Arabidopsis thaliana At1g02360 (Chitinase family protein)

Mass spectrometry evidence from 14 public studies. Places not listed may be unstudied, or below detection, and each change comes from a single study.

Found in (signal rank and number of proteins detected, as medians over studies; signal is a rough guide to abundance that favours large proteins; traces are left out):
* leaf epidermis (Arabidopsis thaliana with Fusarium graminearum) | rank 1100 of 3600 (1 study)
* leaf epidermis | rank 1700 of 3700 (1 study)
* seedling | rank 2700 of 6300 (3 studies, 2400 to 4500)
* root | rank 4100 of 6600 (3 studies, 3100 to 4600)

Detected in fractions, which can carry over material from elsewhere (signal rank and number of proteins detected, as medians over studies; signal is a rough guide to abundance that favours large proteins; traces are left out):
* rosette, apoplast | rank 190 of 820 (1 study)
* leaf, apoplastic fluid | rank 270 of 1300 (1 study)
* leaf apoplast, apoplastic fluid (Arabidopsis thaliana with Albugo candida) | rank 430 of 2000 (1 study)
* leaf apoplast, apoplastic fluid | rank 470 of 1800 (1 study)
* leaf apoplast, apoplastic fluid (Arabidopsis thaliana with Albugo laibachii) | rank 550 of 2000 (1 study)

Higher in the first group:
* pNHP1 line vs wild type [leaves of 28-day-old Arabidopsis thaliana plants]: quantified only in pNHP1 (n=3)
* pNHP2 line vs wild type [leaves of 28-day-old Arabidopsis thaliana plants]: quantified only in pNHP2 (n=3)
* gnat7 knockout vs wild type [rosette leaves of 7-week-old Arabidopsis thaliana Col-0 plants grown in short days]: 1.6x (n=4)
* snap33-1 mutant vs wild type [12-day-old Arabidopsis thaliana seedlings]: 2.9x (n=3)
* var1-1 mutant vs wild type, under cold stress at 12 °C [whole Arabidopsis thaliana plants]: 4.4x (n=3)

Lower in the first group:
* 10 mM KNO3 vs 1 mM KNO3, in anac mutant [roots of 11-day-old Arabidopsis thaliana seedlings]: 2.3x (n=3)